Escherichia coli atpF, ATP synthase subunit b

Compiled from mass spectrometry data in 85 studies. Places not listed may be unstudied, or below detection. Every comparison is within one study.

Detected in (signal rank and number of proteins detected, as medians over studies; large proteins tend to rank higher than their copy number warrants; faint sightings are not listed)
  cultured cells (Escherichia coli with Escherichia virus T7) | #170 of 2700 (1 study)
  adhered cells | #120 of 1000 (1 study)
  biofilm | #210 of 2100 (2 studies, 180 to 240)
  cultured cells (Escherichia coli with Piromyces finnis) | #220 of 1600 (1 study)
  cultured cells | #250 of 1600 (71 studies, middle half 160 to 350)
  cultured cells (Escherichia coli with Eggerthella lenta) | #230 of 1300 (1 study)
  cultured cells (Escherichia coli with Escherichia phage hildybeyeler) | #340 of 2400 (1 study)
  SNU-C5 cells (Homo sapiens with Escherichia coli) | #3500 of 9100 (1 study)

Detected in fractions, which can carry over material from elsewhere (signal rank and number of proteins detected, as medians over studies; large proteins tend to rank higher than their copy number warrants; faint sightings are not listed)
  cultured cells, Tris/Triton X-100-soluble fraction | #7 of 820 (1 study)
  cultured cells, membrane vesicles, gradient fraction 6 | #21 of 2000 (1 study)
  cultured cells, membrane vesicles, gradient fraction 5 | #22 of 2000 (1 study)
  cultured cells, membranes | #28 of 1600 (2 studies, 28 to 29)
  cultured cells, membrane vesicles, gradient fraction 4 | #36 of 2000 (1 study)
  cultured cells, Tris/SDS-soluble fraction | #23 of 650 (1 study)
  cultured cells, outer membrane | #18 of 400 (1 study)
  cultured cells, membrane vesicles, gradient fraction 7 | #43 of 2000 (1 study)
  cultured cells, membrane vesicles, gradient fraction 3 | #58 of 1600 (1 study)
  cultured cells, inclusion bodies | #59 of 1100 (1 study)
  cultured cells, insoluble fraction | #84 of 2000 (2 studies, 39 to 130)
  cultured cells, 40S particles | #73 of 1000 (1 study)
  cultured cells, 50S ribosomal particles | #68 of 860 (1 study)
  cultured cells, 20S particles | #88 of 1100 (1 study)
  cultured cells, 30S ribosomal particles | #84 of 1000 (1 study)
  cultured cells, membrane vesicles, gradient fraction 8 | #120 of 2000 (1 study)
  cultured cells, protein aggregates | #220 of 2400 (1 study)
  cultured cells, soluble high molecular weight fraction | #280 of 1800 (1 study)
  culture medium (Escherichia phage lambda with Escherichia coli) | #300 of 1500 (1 study)

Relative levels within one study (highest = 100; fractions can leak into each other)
  fractions of cultured cells: membrane vesicles, gradient fraction 5 100, membrane vesicles, gradient fraction 4 90, membrane vesicles, gradient fraction 6 83, membranes 81, down to membrane vesicles 34
  fractions of cultured cells: Tris/Triton X-100-soluble fraction 100, Tris/SDS-soluble fraction 29, Tris-soluble fraction 1

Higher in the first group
  periplasmic hGH production (DsbA signal peptide) vs empty vector [Escherichia coli W3110 Δrha cells carrying a rhamnose-inducible expression vector, grown in LB]: 1.6× (n=3)
  periplasmic hGH production (OmpA signal peptide) vs empty vector [Escherichia coli W3110 Δrha cells carrying a rhamnose-inducible expression vector, grown in LB]: 2.5× (n=3)
  periplasmic hGH production (PhoA signal peptide) vs empty vector [Escherichia coli W3110 Δrha cells carrying a rhamnose-inducible expression vector, grown in LB]: 2.4× (n=3)
  90 min outgrowth vs stationary phase (0 min) [Escherichia coli K-12 cells growing in LB]: 2.5× (n=2)
  5x rnpA49 amplification vs rnpA49 parent, both at 30 C [Escherichia coli K-12 MG1655 cultures]: 1.4× (n=2)
  5x rnpA49 amplification vs rnpA49 parent, both at 40 C [Escherichia coli K-12 MG1655 cultures]: 1.3× (n=2)
  evolved K4Me1 vs K4e parental strain [engineered formatotrophic Escherichia coli K4 strains]: 1.6× (n=3)
  EPEC-0 infection (2 h) vs uninfected [human SNU-C5 colorectal cancer cells]: 9.6× (n=2)
  EPEC-1 infection (2 h) vs uninfected [human SNU-C5 colorectal cancer cells]: 48× (n=2)
  EPEC-2 infection (2 h) vs uninfected [human SNU-C5 colorectal cancer cells]: 38× (n=2)
  EPEC-1 TirAA infection (2 h) vs uninfected [human SNU-C5 colorectal cancer cells]: 55× (n=2)

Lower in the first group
  early stationary phase vs exponential phase [Escherichia coli K-12 DH5α cells grown in M9LB medium]: 1.6× (n=3)
  early stationary phase vs exponential phase [OOPS interphase (protein-RNA adducts) from UV-cross-linked Escherichia coli K-12 DH5α cells grown in M9LB medium]: 1.5× (n=3)
  Resc4 expression vs natural metC expression [soluble fraction of E. coli delta metC cells grown in minimal medium to stationary phase]: 2.1× (n=3)

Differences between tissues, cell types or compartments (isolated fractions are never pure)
  Tris/Triton X-100-soluble fraction vs Tris-soluble fraction [Escherichia coli K-12 MG1655 cells grown in LB to early stationary phase]: 340× higher (n=3)
  Tris/SDS-soluble fraction vs Tris-soluble fraction [Escherichia coli K-12 MG1655 cells grown in LB to early stationary phase]: 67× higher (n=3)